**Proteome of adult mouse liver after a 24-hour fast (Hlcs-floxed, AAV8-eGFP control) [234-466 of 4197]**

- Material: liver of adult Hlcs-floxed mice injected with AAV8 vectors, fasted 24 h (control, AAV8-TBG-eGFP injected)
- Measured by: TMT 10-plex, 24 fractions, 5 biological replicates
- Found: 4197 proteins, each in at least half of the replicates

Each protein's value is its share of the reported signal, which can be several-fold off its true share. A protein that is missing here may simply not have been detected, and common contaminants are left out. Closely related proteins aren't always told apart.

Uox (Uricase): 0.091%; Msn (Moesin): 0.09%; Rps16 (Small ribosomal subunit protein uS9): 0.09%; Galm (Galactose mutarotase): 0.089%; Selenbp2 (Selenium-binding protein 2): 0.089%; Iqgap2 (Ras GTPase-activating-like protein IQGAP2): 0.089%; Acadm (Medium-chain specific acyl-CoA dehydrogenase, mitochondrial): 0.089%; Hsp90aa1 (Heat shock protein HSP 90-alpha): 0.089%; XP_006526702.1 (DNA damage-binding protein 1 isoform X1): 0.089%; XP_006520345.2 (NADH-cytochrome b5 reductase 3 isoform X1): 0.089%; XP_006513586.1 (early endosome antigen 1 isoform X2): 0.088%; Dlst (Dihydrolipoyllysine-residue succinyltransferase component of 2-oxoglutarate dehydrogenase complex, mitochondrial): 0.088%; Got1 (Aspartate aminotransferase, cytoplasmic): 0.088%; Eef1g (Elongation factor 1-gamma): 0.088%; Ces2a (Pyrethroid hydrolase Ces2a): 0.088%.
XP_006521570.1 (5-oxoprolinase isoform X1): 0.087%; Apob (Apolipoprotein B-100): 0.087%; Prdx5 (Peroxiredoxin-5, mitochondrial): 0.087%; Rpn1 (Dolichyl-diphosphooligosaccharide--protein glycosyltransferase subunit 1): 0.086%; Rps18 (Small ribosomal subunit protein uS13): 0.086%; Akr7a2 (Aflatoxin B1 aldehyde reductase member 2): 0.086%; Hal (Histidine ammonia-lyase): 0.085%; Gatd3 (Glutamine amidotransferase-like class 1 domain-containing protein 3, mitochondrial): 0.085%; Hnrnpk (Heterogeneous nuclear ribonucleoprotein K): 0.085%; Mmut (Methylmalonyl-CoA mutase, mitochondrial): 0.084%; Slc25a3 (phosphate carrier protein, mitochondrial isoform X1): 0.084%; Eef1b (Elongation factor 1-beta): 0.083%; Abat (4-aminobutyrate aminotransferase, mitochondrial): 0.083%; Sdhb (Succinate dehydrogenase [ubiquinone] iron-sulfur subunit, mitochondrial): 0.083%; Ca2 (carbonic anhydrase 2): 0.083%.
Ces2e (Pyrethroid hydrolase Ces2e): 0.083%; Dars1 (Aspartate--tRNA ligase, cytoplasmic): 0.083%; Prep (Prolyl endopeptidase): 0.083%; Atp1a1 (Sodium/potassium-transporting ATPase subunit alpha-1): 0.082%; Cox5b-ps (cytochrome c oxidase subunit 5B, mitochondrial): 0.082%; Ftcd (Formimidoyltransferase-cyclodeaminase): 0.082%; Fga (Fibrinogen alpha chain): 0.082%; Dcxr (L-xylulose reductase): 0.082%; Hsd17b10 (3-hydroxyacyl-CoA dehydrogenase type-2): 0.082%; Rps4x (Small ribosomal subunit protein eS4): 0.082%; XP_036018025.1 (60S ribosomal protein L17-like): 0.081%; Acox2 (Peroxisomal acyl-coenzyme A oxidase 2): 0.081%; XP_006541262.1 (trans-1,2-dihydrobenzene-1,2-diol dehydrogenase isoform X1): 0.081%; Copb2 (Coatomer subunit beta'): 0.081%; Dhrs4 (Dehydrogenase/reductase SDR family member 4): 0.081%.
Cndp2 (Cytosolic non-specific dipeptidase): 0.079%; Grpel1 (GrpE protein homolog 1, mitochondrial): 0.078%; Apoa4 (Apolipoprotein A-IV): 0.078%; Lrpprc (Leucine-rich PPR motif-containing protein, mitochondrial): 0.078%; Pfn1 (Profilin-1): 0.078%; LOC110574054 (ribosomal protein S8-like): 0.078%; Suclg1 (Succinate--CoA ligase [ADP/GDP-forming] subunit alpha, mitochondrial): 0.077%; Timm44 (Mitochondrial import inner membrane translocase subunit TIM44): 0.077%; Atp5po (ATP synthase peripheral stalk subunit OSCP, mitochondrial): 0.077%; Akr1c14 (3-alpha-hydroxysteroid dehydrogenase isoform X1): 0.077%; Ola1 (Obg-like ATPase 1): 0.076%; Serpinc1 (antithrombin-III isoform X1): 0.076%; Pgrmc1 (Membrane-associated progesterone receptor component 1): 0.076%; Apoe (Apolipoprotein E): 0.076%; Fgg (fibrinogen gamma chain isoform 2 precursor): 0.076%.
Serpina1e (Alpha-1-antitrypsin 1-5): 0.075%; Cyp3a11 (Cytochrome P450 3A11): 0.075%; Tars1 (Threonine--tRNA ligase 1, cytoplasmic): 0.075%; As3mt (Arsenite methyltransferase): 0.074%; Gpt (Alanine aminotransferase 1): 0.074%; XP_006521998.1 (eukaryotic translation initiation factor 4 gamma 1 isoform X1): 0.073%; Rpsa (Small ribosomal subunit protein uS2): 0.073%; Eci1 (Enoyl-CoA delta isomerase 1, mitochondrial): 0.073%; Gcdh (glutaryl-CoA dehydrogenase, mitochondrial isoform X1): 0.073%; Keg1 (Glycine N-acyltransferase-like protein Keg1): 0.072%; Rpl23a (Large ribosomal subunit protein uL23): 0.072%; Ugt2b1 (UDP-glucuronosyltransferase 2B4 precursor): 0.072%; NP_001318043.1 (aldehyde dehydrogenase family 3 member A2 isoform 1): 0.071%; Ugt2b5 (UDP-glucuronosyltransferase 2B17 precursor): 0.071%; Eif4a1 (Eukaryotic initiation factor 4A-I): 0.071%.
Egfr (Epidermal growth factor receptor): 0.071%; Kng1 (Kininogen-1): 0.071%; Nit2 (Omega-amidase NIT2): 0.07%; Kynu (Kynureninase): 0.07%; Ak3 (GTP:AMP phosphotransferase AK3, mitochondrial): 0.07%; Rpl3 (Large ribosomal subunit protein uL3): 0.07%; Atp5pd (ATP synthase peripheral stalk subunit d, mitochondrial): 0.07%; Pah (Phenylalanine-4-hydroxylase): 0.069%; Sars (serine--tRNA ligase, cytoplasmic isoform 1): 0.069%; Pdha1 (Pyruvate dehydrogenase E1 component subunit alpha, somatic form, mitochondrial): 0.069%; Cryz (Quinone oxidoreductase): 0.069%; Bcap31 (B-cell receptor-associated protein 31): 0.069%; Nudc (Nuclear migration protein nudC): 0.069%; Psma1 (Proteasome subunit alpha type-1): 0.069%; Me1 (NADP-dependent malic enzyme): 0.069%.
Arhgdia (Rho GDP-dissociation inhibitor 1): 0.068%; Psma4 (Proteasome subunit alpha type-4): 0.068%; Acly (ATP-citrate synthase isoform 1): 0.068%; Agxt2 (Alanine--glyoxylate aminotransferase 2, mitochondrial): 0.068%; Eif5 (Eukaryotic translation initiation factor 5): 0.068%; Apeh (Acylamino-acid-releasing enzyme): 0.068%; Cct2 (T-complex protein 1 subunit beta): 0.068%; Gclc (Glutamate--cysteine ligase catalytic subunit): 0.068%; Esd (S-formylglutathione hydrolase isoform 1): 0.067%; Clybl (Citramalyl-CoA lyase, mitochondrial): 0.067%; Psma3 (Proteasome subunit alpha type-3): 0.067%; Fgb (Fibrinogen beta chain): 0.067%; Mlec (Malectin): 0.066%; Sod1 (Superoxide dismutase [Cu-Zn]): 0.066%; Sec14l4 (SEC14-like protein 4): 0.066%.
Hibch (3-hydroxyisobutyryl-CoA hydrolase, mitochondrial): 0.066%; Pecr (Peroxisomal trans-2-enoyl-CoA reductase): 0.066%; Ctsd (Cathepsin D): 0.066%; XP_036010057.1 (probable D-lactate dehydrogenase, mitochondrial isoform X1): 0.066%; Pipox (Peroxisomal sarcosine oxidase): 0.066%; Psma7 (Proteasome subunit alpha type-7): 0.065%; Txnrd1 (Thioredoxin reductase 1, cytoplasmic): 0.065%; Amacr (Alpha-methylacyl-CoA racemase): 0.065%; Aldh1b1 (Aldehyde dehydrogenase X, mitochondrial): 0.065%; Ugt2a3 (UDP-glucuronosyltransferase 2A3): 0.065%; Glyat (Glycine N-acyltransferase): 0.065%; Pccb (Propionyl-CoA carboxylase beta chain, mitochondrial): 0.065%; Rpl13a (Large ribosomal subunit protein uL13): 0.065%; Rack1 (Small ribosomal subunit protein RACK1): 0.064%; Prdx2 (Peroxiredoxin-2): 0.064%.
Acsl5 (Long-chain-fatty-acid--CoA ligase 5): 0.064%; Anxa4 (annexin A4 isoform X1): 0.064%; Suox (Sulfite oxidase, mitochondrial): 0.064%; Prkcsh (Glucosidase 2 subunit beta): 0.064%; Ppa2 (Inorganic pyrophosphatase 2, mitochondrial): 0.064%; Amdhd1 (Probable imidazolonepropionase): 0.064%; Bphl (Serine hydrolase BPHL): 0.063%; Pdia5 (Protein disulfide-isomerase A5): 0.063%; Bdh1 (D-beta-hydroxybutyrate dehydrogenase, mitochondrial): 0.063%; Rps6 (Small ribosomal subunit protein eS6): 0.063%; Pnp (Purine nucleoside phosphorylase): 0.062%; Mettl26 (Methyltransferase-like 26): 0.062%; Ndufv1 (NADH dehydrogenase [ubiquinone] flavoprotein 1, mitochondrial): 0.062%; Lta4h (Leukotriene A-4 hydrolase): 0.062%; Rpl28 (Large ribosomal subunit protein eL28): 0.062%.
Ugt1a1 (UDP-glucuronosyltransferase 1A1): 0.062%; Yars1 (Tyrosine--tRNA ligase, cytoplasmic): 0.062%; Lonp1 (Lon protease homolog, mitochondrial): 0.061%; Fmo1 (Flavin-containing monooxygenase 1): 0.061%; Mccc2 (Methylcrotonoyl-CoA carboxylase beta chain, mitochondrial): 0.061%; Pdhb (Pyruvate dehydrogenase E1 component subunit beta, mitochondrial): 0.061%; XP_006523594.1 (complement C4-B isoform X1): 0.061%; Cyp2f2 (Cytochrome P450 2F2): 0.061%; Rpl12 (Large ribosomal subunit protein uL11): 0.061%; Hdgf (Hepatoma-derived growth factor): 0.061%; Gbe1 (1,4-alpha-glucan-branching enzyme): 0.061%; Aifm1 (Apoptosis-inducing factor 1, mitochondrial): 0.061%; Ankmy2 (Ankyrin repeat and MYND domain-containing protein 2): 0.061%; XP_006512018.1 (microtubule-associated protein 4 isoform X1): 0.06%; Slc25a13 (Electrogenic aspartate/glutamate antiporter SLC25A13, mitochondrial): 0.06%.
XP_011246904.1 (carnitine O-palmitoyltransferase 1, liver isoform isoform X2): 0.06%; XP_017170294.1 (clustered mitochondria protein homolog isoform X1): 0.06%; Dnajc3 (DnaJ homolog subfamily C member 3): 0.06%; Hp (Haptoglobin): 0.06%; XP_006497872.1 (spectrin alpha chain, non-erythrocytic 1 isoform X1): 0.06%; Cap1 (Adenylyl cyclase-associated protein 1): 0.06%; Lactb2 (Endoribonuclease LACTB2): 0.06%; Gldc (Glycine dehydrogenase (decarboxylating), mitochondrial): 0.059%; Nudt7 (Peroxisomal coenzyme A diphosphatase NUDT7): 0.059%; Rpl7a (Large ribosomal subunit protein eL8): 0.059%; Ssr1 (Translocon-associated protein subunit alpha): 0.059%; Abcd3 (ATP-binding cassette sub-family D member 3): 0.059%; Slco1a1 (Solute carrier organic anion transporter family member 1A1): 0.059%; Dbt (Lipoamide acyltransferase component of branched-chain alpha-keto acid dehydrogenase complex, mitochondrial): 0.059%; Gstk1 (Glutathione S-transferase kappa 1): 0.059%.
Eif2s2 (Eukaryotic translation initiation factor 2 subunit 2): 0.059%; XP_006538521.1 (GDH/6PGL endoplasmic bifunctional protein isoform X1): 0.058%; Cct7 (T-complex protein 1 subunit eta): 0.058%; Idh3a (Isocitrate dehydrogenase [NAD] subunit alpha, mitochondrial): 0.058%; Hagh (Hydroxyacylglutathione hydrolase, mitochondrial): 0.058%; Lcp1 (Plastin-2): 0.058%; Eif5b (Eukaryotic translation initiation factor 5B): 0.058%; Ugt2b34 (UDP-glucuronosyltransferase 2B10 precursor): 0.058%; Cyp2c29 (Cytochrome P450 2C29): 0.057%; Pabpc4 (polyadenylate-binding protein 4 isoform 1): 0.057%; Gsr (Glutathione reductase, mitochondrial): 0.057%; Cbs (Cystathionine beta-synthase): 0.057%; Hsd17b13 (17-beta-hydroxysteroid dehydrogenase 13): 0.057%; Uggt1 (UDP-glucose:glycoprotein glucosyltransferase 1): 0.057%; Rpl24 (Large ribosomal subunit protein eL24): 0.057%.
Msra (Mitochondrial peptide methionine sulfoxide reductase): 0.057%; Rps9 (Small ribosomal subunit protein uS4): 0.057%; Gpd2 (Glycerol-3-phosphate dehydrogenase, mitochondrial): 0.057%; Dlat (Dihydrolipoyllysine-residue acetyltransferase component of pyruvate dehydrogenase complex, mitochondrial): 0.057%; Dhrs1 (Dehydrogenase/reductase SDR family member 1): 0.057%; Kmo (Kynurenine 3-monooxygenase): 0.057%; Gspt1 (Eukaryotic peptide chain release factor GTP-binding subunit ERF3A): 0.057%; Copa (coatomer subunit alpha isoform X1): 0.057%; Inmt (Indolethylamine N-methyltransferase): 0.056%; NP_001363950.1 (asparagine--tRNA ligase, cytoplasmic isoform 3): 0.056%; Ces1c (Carboxylesterase 1C): 0.056%; Lrrc59 (Leucine-rich repeat-containing protein 59): 0.056%; Retsat (All-trans-retinol 13,14-reductase): 0.056%; Uqcrc1 (Cytochrome b-c1 complex subunit 1, mitochondrial): 0.056%; Usp5 (Ubiquitin carboxyl-terminal hydrolase 5): 0.056%.
Psma6 (Proteasome subunit alpha type-6): 0.056%; Eif3a (Eukaryotic translation initiation factor 3 subunit A): 0.056%; XP_034952873.1 (uncharacterized protein Gm14279): 0.056%; Cfb (complement factor B isoform 1 precursor): 0.056%; Dync1h1 (Cytoplasmic dynein 1 heavy chain 1): 0.056%; Dpp4 (Dipeptidyl peptidase 4): 0.056%; Ahsg (Alpha-2-HS-glycoprotein): 0.056%; Nudt12 (NAD-capped RNA hydrolase NUDT12): 0.056%; Man2a1 (Alpha-mannosidase 2): 0.055%; Cox4i1 (Cytochrome c oxidase subunit 4 isoform 1, mitochondrial): 0.055%; Spr (sepiapterin reductase): 0.055%; Rpl10a (60S ribosomal protein L10a isoform 1): 0.055%; Pon1 (Serum paraoxonase/arylesterase 1): 0.055%; Slc25a5 (ADP/ATP translocase 2): 0.055%; Stard10 (START domain-containing protein 10 isoform 1): 0.055%.
Khk (ketohexokinase isoform 1): 0.055%; Ddx1 (ATP-dependent RNA helicase DDX1): 0.054%; Ctsz (Cathepsin Z): 0.054%; XP_006501460.1 (cold shock domain-containing protein E1 isoform X1): 0.054%; Psmb7 (Proteasome subunit beta type-7): 0.054%; Eif4b (Eukaryotic translation initiation factor 4B): 0.054%; Hnrnpa2b1 (Heterogeneous nuclear ribonucleoproteins A2/B1): 0.054%; Kars (lysine--tRNA ligase isoform 1): 0.054%; Rnh1 (Ribonuclease inhibitor): 0.054%; NP_001349622.1 (voltage-dependent anion-selective channel protein 1 isoform 1): 0.054%; Cct5 (T-complex protein 1 subunit epsilon): 0.053%; XP_006517119.1 (calpastatin isoform X1): 0.053%; NP_001350408.1 (pyridoxal phosphate homeostasis protein isoform d): 0.053%; Gm4952 (Glycine N-acyltransferase-like protein): 0.053%; Atp5pb (ATP synthase peripheral stalk subunit b, mitochondrial): 0.053%.
Acy1 (Aminoacylase-1): 0.053%; Cnot1 (CCR4-NOT transcription complex subunit 1): 0.053%; Pcca (Propionyl-CoA carboxylase alpha chain, mitochondrial): 0.052%; NP_001347193.1 (protein NDRG2 isoform 3): 0.052%; Mia2 (melanoma inhibitory activity protein 2 isoform 1 precursor): 0.052%; Cmbl (Carboxymethylenebutenolidase homolog): 0.052%; Akr1c6 (Estradiol 17 beta-dehydrogenase 5): 0.052%; Npm1 (Nucleophosmin): 0.052%.